## PIP4P2, Type 2 phosphatidylinositol 4,5-bisphosphate 4-phosphatase, Homo sapiens

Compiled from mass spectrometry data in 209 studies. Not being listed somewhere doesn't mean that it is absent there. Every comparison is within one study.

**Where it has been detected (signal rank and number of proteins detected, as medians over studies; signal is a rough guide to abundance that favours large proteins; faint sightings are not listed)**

sputum | #780 of 2600 (1 study)
blood neutrophils | #1000 of 3800 (9 studies, middle half 840 to 1400)
neutrophils | #1000 of 3200 (3 studies, 900 to 1700)
skin mast cells | #1200 of 2900 (1 study)
adipose tissue mast cells | #1200 of 3000 (1 study)
induced neurons | #1900 of 7600 (3 studies, 1400 to 3800)
cultured adipocytes | #1800 of 6000 (1 study)
OV231 cells | #2100 of 7200 (1 study)
occipital artery | #1600 of 4200 (1 study)
platelets | #1500 of 3500 (3 studies, 1300 to 1600)
iPSC-derived neurons | #2100 of 6800 (4 studies, 1800 to 4500)
blood platelets | #1200 of 1900 (3 studies, 1100 to 2800)
iPSC-derived macrophages | #2800 of 9100 (1 study)
BE(2)-C cells | #2600 of 7400 (1 study)
pheochromocytoma cells | #1800 of 3600 (1 study)
subcutaneous adipose tissue | #2100 of 4800 (2 studies, 1500 to 2700)
retinal pigment epithelium | #2600 of 7100 (1 study)
low-density neutrophils | #1800 of 3200 (1 study)
thoracic aorta | #2600 of 6800 (1 study)
microglia | #2700 of 7200 (1 study)
lentoid bodies | #3000 of 8700 (1 study)
iPSC-derived retinal pigment epithelium | #2800 of 7600 (1 study)
DKFZ-BT40 cells | #2400 of 5600 (1 study)
monocytes | #2100 of 3900 (1 study)
temporal artery | #2100 of 4200 (1 study)
hepatic stellate cells | #2700 of 6400 (1 study)
DKFZ-BT66 cells | #2600 of 5700 (1 study)
hippocampus | #2200 of 4200 (1 study)
BT40 cells | #2400 of 4600 (1 study)
glioblastoma primary cells | #2000 of 3200 (1 study)
iris | #1900 of 2800 (1 study)
cardiac microtissue | #2100 of 3300 (1 study)
limbal epithelial stem cells | #2300 of 4100 (1 study)
temporal lobe | #2300 of 3800 (1 study)
embryonic stem cells | #3100 of 7100 (2 studies, 2800 to 3500)
valve interstitial cells | #3300 of 7600 (1 study)
peripheral blood mononuclear cells | #3000 of 6600 (1 study)
AML cells | #2900 of 6000 (1 study)
blood | #2200 of 3400 (1 study)
skeletal muscle myotubes | #2200 of 3400 (2 studies)
LPS141 cells | #3100 of 6600 (1 study)
cardiac fibroblasts | #2500 of 3900 (1 study)
THP-1 macrophages (Homo sapiens with Vaccinia virus) | #3400 of 7200 (1 study)
adrenal gland | #2400 of 3600 (1 study)
iPSC-derived dopaminergic neurons | #3800 of 8800 (1 study)
Tig120 fibroblasts | #2400 of 3500 (1 study)
CD4+ T cells | #3600 of 7700 (1 study)
iPSC-derived midbrain dopaminergic neurons | #3400 of 6800 (2 studies, 3200 to 3700)
foreskin fibroblasts | #2900 of 4800 (1 study)
iPSC-derived astrocytes | #3500 of 6900 (2 studies, 3200 to 3700)
dentate gyrus | #2900 of 4900 (1 study)
THP-1 macrophages | #3500 of 7100 (1 study)
dermal fibroblasts | #3300 of 6200 (4 studies, 2000 to 4000)
temporal cortex | #3000 of 4800 (2 studies, 2800 to 3100)
gingival fibroblasts (Homo sapiens with Human alphaherpesvirus 1) | #3100 of 5200 (1 study)
SK-N-BE(2) cells | #3800 of 7600 (1 study)
induced pluripotent stem cells | #3900 of 7800 (9 studies, middle half 3700 to 4500)
right atrium | #3200 of 5200 (1 study)
HCCLM3 cells | #3400 of 5800 (1 study)
tumor pericytes | #3300 of 5600 (1 study)
leukemic stem/progenitor cells | #3900 of 7800 (1 study)
skin fibroblasts | #3900 of 7300 (2 studies, 2100 to 5600)
fibroblasts | #3500 of 6100 (2 studies, 3000 to 4100)
astrocytes | #3400 of 5600 (1 study)
melanoma | #4000 of 7400 (2 studies, 3000 to 4900)
iPSC-derived cardioids | #3100 of 4600 (1 study)
Hs 578T cells | #3500 of 5800 (1 study)
astrocytes (Homo sapiens with Human immunodeficiency virus 1 with Severe acute respiratory syndrome coronavirus 2) | #3500 of 5600 (1 study)
anterior lens capsule | #3400 of 5500 (1 study)
WM239A cells | #4000 of 7200 (1 study)
TT cells | #4200 of 8100 (1 study)
myotubes | #3300 of 4800 (1 study)
NCI-H292 cells | #3700 of 6000 (1 study)
RKO cells | #3800 of 6300 (2 studies, 3600 to 4000)
NCI-H929 cells | #4400 of 8500 (1 study)
cerebral organoids | #4200 of 7700 (2 studies, 4200 to 4300)
peripheral blood AML blasts | #3600 of 5500 (1 study)
SU.86.86 cells | #4300 of 7900 (1 study)
Panc-1 cells | #4200 of 7500 (4 studies, 3100 to 5500)
astrocytes (Homo sapiens with Severe acute respiratory syndrome coronavirus 2) | #3600 of 5600 (1 study)
PC-3 cells | #4000 of 6900 (5 studies, 2300 to 5600)
JJN-3 cells | #4500 of 8400 (1 study)
NCI-H2030 cells | #3900 of 6200 (1 study)
iPSC-derived cardiac cells | #4100 of 6800 (1 study)
synovial fibroblasts | #3800 of 6000 (1 study)
Jurkat cells | #4300 of 7500 (1 study)
neurons | #3800 of 5800 (1 study)
jejunal enteroids | #4100 of 6700 (1 study)
peripheral blood leukemia cells | #3800 of 5800 (1 study)
SK-MEL-2 cells | #4100 of 6600 (1 study)
SK-MEL-28 cells | #5300 of 11000 (1 study)
pancreatic tumor | #4500 of 7600 (1 study)
ARPE-19 cells | #4700 of 8300 (1 study)
HEK293 Flp-In cells | #4800 of 8400 (1 study)
monocyte-derived macrophages | #4000 of 5800 (3 studies, 3000 to 4700)
THP-1 cells | #4000 of 5900 (1 study)
MDA-MB-231 cells | #5100 of 9300 (5 studies, 1300 to 5600)
kidney endothelial cells | #4900 of 8500 (1 study)
hTERT RPE-1 cells | #4500 of 7100 (1 study)
MV4-11 cells | #4600 of 7400 (1 study)
bone marrow mesenchymal stromal cells | #4100 of 5800 (1 study)
hippocampal graft (Homo sapiens with Mus musculus) | #4700 of 7600 (1 study)
liver sinusoidal endothelial cells | #4400 of 6800 (1 study)
liver endothelial cells | #4900 of 8400 (1 study)
iPSC-derived endothelial cells | #4400 of 6700 (1 study)
cardiac endothelial cells | #5000 of 8400 (1 study)
MFM223 and MDA-MB-231 cells | #4600 of 6900 (1 study)
iPSC-derived neural cells | #5000 of 8300 (1 study)
white matter | #4600 of 6900 (1 study)
osteoblasts | #4600 of 7100 (1 study)
SW620 cells | #4500 of 6800 (1 study)
A375 cells | #4600 of 6800 (2 studies, 3800 to 5400)
HT-1080 cells | #5200 of 8900 (1 study)
lung endothelial cells | #5100 of 8500 (1 study)
mesenchymal stem cells | #4900 of 7500 (1 study)
aortic endothelial cells | #5200 of 8600 (1 study)
MD55A3 cells | #5000 of 7700 (1 study)
SK-MEL-147 cells | #5100 of 8000 (1 study)
neural stem cells | #5300 of 8400 (2 studies, 4300 to 6200)
HFFF-TERT fibroblasts (Homo sapiens with Human betaherpesvirus 5) | #5100 of 7800 (1 study)
K562 cells | #4900 of 7300 (4 studies, 3400 to 5600)
NCI-H660 cells | #5600 of 9500 (1 study)
OV81.2 cells | #4900 of 7200 (1 study)
HEK293 cells | #5300 of 8500 (2 studies, 5200 to 5500)
SH-SY5Y cells | #5100 of 7500 (3 studies, 3800 to 5900)
MIA PaCa-2 cells | #5400 of 8600 (1 study)
cultured cancer cells | #5400 of 8300 (1 study)
colorectal tumor | #5900 of 10000 (1 study)
U-87 MG cells | #5200 of 7900 (2 studies, 4700 to 5800)
NB1 cells | #5400 of 8300 (2 studies, 4200 to 6600)
prefrontal cortex | #5600 of 8500 (1 study)
cholangiocytes | #5200 of 7500 (1 study)
SW1463 cells | #5600 of 8600 (1 study)
brain endothelial cells | #5600 of 8500 (1 study)
blood outgrowth endothelial cells | #5500 of 8300 (1 study)
kidney tubular epithelial cells | #5900 of 9200 (1 study)
1321N1 cells | #6400 of 11000 (1 study)
DLD-1 cells | #6100 of 9300 (2 studies, 5500 to 6700)
HUVEC | #5900 of 8500 (1 study)
HCT116 cells | #6400 of 9600 (2 studies, 5800 to 7100)
prostate cancer cells | #6700 of 9600 (1 study)
Merkel cell carcinoma xenograft tumor (Homo sapiens with Mus musculus) | #7500 of 11000 (1 study)
MDA-MB-468 cells | #7500 of 11000 (1 study)

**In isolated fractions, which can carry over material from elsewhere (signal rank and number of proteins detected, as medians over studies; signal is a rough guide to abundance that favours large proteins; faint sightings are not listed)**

NLF cells, plasma membrane | #330 of 4300 (1 study)
A549 cells, late endosomes (Homo sapiens with Influenza A virus) | #600 of 7200 (1 study)
NBL-S cells, plasma membrane | #500 of 4800 (1 study)
rhabdomyosarcoma cells, membranes | #550 of 4500 (1 study)
SH-SY5Y cells, plasma membrane | #560 of 4600 (1 study)
myoblasts, membranes | #460 of 3000 (1 study)
NGP cells, plasma membrane | #630 of 5500 (1 study)
MRC-5 cells, membranes | #470 of 2800 (1 study)
IMR-5 cells, plasma membrane | #600 of 4500 (1 study)
SK-N-AS cells, plasma membrane | #640 of 4400 (1 study)
NB-EBC1 cells, plasma membrane | #680 of 5000 (1 study)
SK-N-BE(2)-C cells, plasma membrane | #680 of 4900 (1 study)
ARPE-19 cells, late endosomes | #570 of 2400 (1 study)
Kelly cells, plasma membrane | #740 of 3400 (1 study)
engineered vascular tissue, ECM-enriched extract (guanidine) | #1100 of 7800 (1 study)
retinal pigment epithelium, mitochondria-enriched fraction | #840 of 4100 (1 study)
engineered vascular tissue, soluble extract | #1400 of 8100 (1 study)
K562 cells, lysosomes | #1000 of 3700 (1 study)
neuroblastoma xenograft, plasma membrane | #1200 of 4300 (1 study)

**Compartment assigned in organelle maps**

lysosome | HEK293 cells, iNeurons
endoplasmic reticulum (UniProt gives late endosome membrane and lysosome) | SGBS adipocytes

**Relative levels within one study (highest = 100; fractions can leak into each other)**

pleura cancer cell lines 100, thyroid cancer cells 73, skin cancer cell lines 65, central nervous system cancer cell lines 59, down to large intestine cancer cell lines 21
hCMEC/D3 cells plasma membrane 100, hCMEC/D3 cells crude membranes 68, HBMEC/ciB cells plasma membrane 49, HBMEC/ciB cells crude membranes 33
BT-549 cells 100, HCC1569 cells 77, HCC1937 cells 52, HCC70 cells 52, down to HCC1187 cells 17
HCC1419 cells 100, MDA-MB-157 cells 45, HCC38 cells 40, HCC1143 cells 37, down to T47D cells 15
Kupffer cells 100, hepatic stellate cells 80, liver sinusoidal endothelial cells 20
SK-MEL-1 cells 100, SK-MEL-3 cells 87, SH-4 cells 66, G-361 cells 34, down to A375 cells 21
COG-LL-355h cells 100, COG-LL-317 cells 86, TALL-104 cells 84, CCRF-CEM cells 84, down to MN-60 cells 38
TT cells 100, SU.86.86 cells 88, COR-L24 cells 29, KYSE-270 cells 3
LPS141 cells 100, K562 cells 67, SK-MEL-2 cells 56, NCI-H2030 cells 49, down to NCI-H1975 cells 15
GIN31 cells membranes 100, GIN8 cells membranes 58, astrocytes membranes 38
fractions of MDA-MB-231 cells: small extracellular vesicles 100, motile vesicles 42, blebbisomes 36, large extracellular vesicles 25

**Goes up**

doxycycline-induced EWSR1-FLI1 knockdown vs untreated, in human CHLA-10 Ewing sarcoma cells with doxycycline-inducible EWSR1-FLI1 shRNA: 1.6× (n=3)
Torin plus ATR inhibitor vs Torin alone, in cultured human cells (FamB set): 1.7× (n=4)
conversion into adipocyte-like cells vs non-converted fibroblasts, in normal human dermal fibroblasts cultured in vitro: 8.1× (n=6)
14 days of differentiation (PBS) vs undifferentiated, in human neural stem cells differentiated in culture for 14 days vs human neural stem cells in culture: 1.9× (n=3)
30 days of differentiation vs undifferentiated stem cells, in human neocortex-derived neuroepithelial stem cell cultures: 2.2× (n=3)
60 days of differentiation vs undifferentiated stem cells, in human neocortex-derived neuroepithelial stem cell cultures: 3.8× (n=3)
90 days of differentiation vs undifferentiated stem cells, in human neocortex-derived neuroepithelial stem cell cultures: 4× (n=3)
120 days of differentiation vs undifferentiated stem cells, in human neocortex-derived neuroepithelial stem cell cultures: 2.7× (n=2)
doxycycline-induced EWSR1-FLI1 knockdown vs untreated, in human EW-7 Ewing sarcoma cells with doxycycline-inducible EWSR1-FLI1 shRNA: 1.5× (n=3)
TM9SF2 knockdown vs non-targeting shRNA control, in human H460 lung cancer cells: 1.5× (n=3)
14 days on 2D polystyrene vs day 0, in CD34-positive hematopoietic stem cells from mobilized peripheral blood of healthy donors, expanded in vitro: 2.1× (n=4)
14 days on 3D PDMS scaffolds vs day 0, in CD34-positive hematopoietic stem cells from mobilized peripheral blood of healthy donors, expanded in vitro: 2.1× (n=4)
miR-940 overexpression vs control pre-miR transfection, in human HT-1080 fibrosarcoma cells: 2× (n=4)
Ngn2-induced neurons (18 days) vs hiPSCs, in human hiPSC-derived Ngn2-induced neurons vs human hiPSCs: 2.4× (n=2)
Torin vs untreated, in quintuple ER-phagy receptor knockout, in day-12 induced neurons derived from human H9 embryonic stem cells: 1.3× (n=3)
9 days of differentiation vs undifferentiated iPSCs, in human iPSC-derived NGN2-induced glial-free excitatory neurons (igNeurons) differentiated from iPSCs: 10× (n=3)
day 40 neurons vs undifferentiated iPSCs, in human iPSC-derived NGN2-induced glial-free excitatory neurons (igNeurons) differentiated from iPSCs: 7.9× (n=3)
day 7 of neuronal induction vs undifferentiated iPSCs, in human iPSC-derived cells carrying doxycycline-inducible NGN2, cultured feeder-free: 3.1× (n=3)
day 14 of neuronal induction vs undifferentiated iPSCs, in human iPSC-derived cells carrying doxycycline-inducible NGN2, cultured feeder-free: 3.9× (n=3)
day 7 of neuronal differentiation vs undifferentiated iPSCs, in human KOLF2.1J iPSCs differentiated into neurons in culture: 3.3× (n=5)
day 10 of neuronal differentiation vs undifferentiated iPSCs, in human KOLF2.1J iPSCs differentiated into neurons in culture: 2.9× (n=5)
day 14 of neuronal differentiation vs undifferentiated iPSCs, in human KOLF2.1J iPSCs differentiated into neurons in culture: 3.8× (n=5)
day 21 of neuronal differentiation vs undifferentiated iPSCs, in human KOLF2.1J iPSCs differentiated into neurons in culture: 3.1× (n=5)
day 28 of neuronal differentiation vs undifferentiated iPSCs, in human KOLF2.1J iPSCs differentiated into neurons in culture: 2.7× (n=5)
pitavastatin (24 h) vs DMSO, in BRAF-inhibitor resistant cells, in human K029A melanoma cells: 1.6× (n=3)
MYLIP knockdown vs non-targeting control, in lysosomes isolated by Lyso-IP from human K562 CRISPRi cells (total lysosomal extract): 1.6× (n=3)
autoimmune hepatitis vs metabolic dysfunction-associated steatotic liver disease, in liver tissue of adults: 1.6× (n=15)
compound T (48 h) vs DMSO, in human LNCaP cells: 1.8× (n=3)
CL1-5 cell line vs CL1-0 cell line, in membrane proteins from human lung adenocarcinoma cell lines: 1.6× (n=3)
palbociclib (7 days) vs DMSO, in serum-containing medium, in human MDA-MB-231 breast cancer cells: 1.3× (n=2)
palbociclib (7 days) vs DMSO, serum-free medium for the last 24 h, in human MDA-MB-231 breast cancer cells: 1.3× (n=3)
500 nM brequinar (7 days) vs DMSO, in human PaTu-8902 pancreatic cancer cells: 1.5× (n=3)
5 uM brequinar (7 days) vs DMSO, in human PaTu-8902 pancreatic cancer cells: 1.3× (n=3)
PC3 prostate cancer cells vs benign RWPE-1 cells, both in MEM, in human PC3 prostate cancer cells vs human RWPE-1 benign prostate epithelial cells: 3.1× (n=3)
10 µM TBBPA vs DMSO (8 days), in in vitro differentiated human SGBS adipocytes: 1.6× (n=4)
10 µM TCBPA vs DMSO (8 days), in in vitro differentiated human SGBS adipocytes: 1.7× (n=4)
differentiated vs undifferentiated, wild type, in human SH-SY5Y neuroblastoma cells: quantified only in Diff WT (n=3)
differentiation for 10 days vs undifferentiated, wild type, in human SH-SY5Y neuroblastoma cells: 1.8× (n=3)
PMA-differentiated M0 macrophages vs undifferentiated THP-1 monocytes, in PMA-differentiated human THP-1 macrophages vs human THP-1 cells: 2.2× (n=3)

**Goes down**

EBV infection (2 days) vs uninfected, in primary B cells isolated from human peripheral blood and cultured: 1.6× (n=3)
hESC-macrophage engraftment vs no macrophages, day 3, in engineered cardiac microtissues from human embryonic stem cell-derived cardiomyocytes and fibroblasts: 1.5× (n=7)
chronic heat stress 39 °C for 1 day vs 37 °C, wild type, in human HEK293T cells: 1.8× (n=3)
IFNγ plus LPS vs IL-4 (48 h), in macrophages differentiated from human induced pluripotent stem cells: 2.1× (n=3)
apical-out suspension culture vs Matrigel culture, both in differentiation medium for 6 days, in human jejunal enteroids derived from adult stem cells: 4.1× (n=4)
chronic BRAF-inhibitor resistant vs parental, both DMSO-treated, in human K029A melanoma cells: 6.6× (n=3)
ATP6V1E1 knockdown vs non-targeting control, in lysosomes isolated by Lyso-IP from human K562 CRISPRi cells (total lysosomal extract): 2× (n=3)
LNCaP prostate cancer cells vs benign RWPE-1 cells, both in MEM, in human LNCaP prostate cancer cells vs human RWPE-1 benign prostate epithelial cells: 1.7× (n=3)
large cell neuroendocrine carcinoma vs adenocarcinoma, in early-stage non-small cell lung cancer tumours: 1.3× (n=10)
25% cell-free amniotic fluid vs none, both with TGFb, in human LX2 hepatic stellate cells: 2.5× (n=3)
day 120 vs day 40 in hSYN1::dTomato+ neurons, in hSYN1::dTomato-positive cells FACS-sorted from telencephalic organoids grown from human H9 dual reporter stem cells: 1.4× (n=3)
wheldone (1 µM, 24 h) vs DMSO, in human OV81.2 ovarian cancer cells: 1.8× (n=3)
wheldone (1 µM, 24 h) vs DMSO, in human OVCAR3 ovarian cancer cells: 1.7× (n=3)
48 h after enzymatic dissociation vs undissociated monolayer, in human induced pluripotent stem cell-derived retinal pigment epithelium monolayers: 1.6× (n=3)
rosiglitazone vs DMSO (8 days), in in vitro differentiated human SGBS adipocytes: 1.7× (n=3)
10 µM TBBPS vs DMSO (8 days), in in vitro differentiated human SGBS adipocytes: 1.6× (n=4)

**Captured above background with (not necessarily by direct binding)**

HA-EDEM2 pull-down vs empty vector pull-down, in anti-HA pull-downs from human A375 melanoma cells: 29× (n=3)
miniTurbo-NEDD4-1 proximity labeling vs miniTurbo alone, in streptavidin pull-downs of biotinylated proteins from human T-REx Flp-In HEK293 cells expressing Flag-miniTurbo: quantified only in NEDD4-1 bait (n=2)
galectin-9 IP vs isotype IgG IP, in anti-galectin-9 immunoprecipitates from human monocyte-derived dendritic cells vs anti-IgG isotype control immunoprecipitates from human monocyte-derived dendritic cells: quantified only in Gal9 IP (n=3)

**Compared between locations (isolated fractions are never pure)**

late vs early endosomes, infected without amphotericin B, in Homo sapiens A549 cells: 6.7× higher (n=3)
nuclear vs cytoplasmic fraction, mock-infected, in Homo sapiens foreskin fibroblasts: 2.1× higher (n=3)
HBMEC/ciB vs hCMEC/D3 plasma membrane, in Homo sapiens plasma membrane: 2× lower (n=3)
hepatic stellate cells vs hepatocytes, in Homo sapiens: quantified only in Stellate cells (n=3)
MoVes vs small EVs, in extracellular vesicles from human MDA-MB-231 breast cancer cells: 2.3× lower (n=3)

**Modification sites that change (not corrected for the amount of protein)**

K70 ubiquitylation (GlyGly on lysine) (Q8N4L2): atrial fibrillation vs sinus rhythm, in left atrial appendage tissue of patients undergoing cardiac valve surgery: 1.5× higher (n=3)
S14 phosphorylation (Q8N4L2): 10% serum (10 min) vs untreated, in human cardiac myocytes (HCM) in culture: 69× higher (n=4)
S14 phosphorylation (Q8N4L2): 10% serum (10 min) vs untreated, in human DLD-1 cells: 150× higher (n=4)
S16 phosphorylation (Q8N4L2): 10% serum (10 min) vs untreated, in human DLD-1 cells: 230× higher (n=4)
T22 phosphorylation (Q8N4L2): 10% serum (10 min) vs untreated, in human cardiac myocytes (HCM) in culture: 2.1× higher (n=4)
T22 phosphorylation (Q8N4L2): 10% serum (10 min) vs untreated, in human ML-1 cells: 1.8× higher (n=4)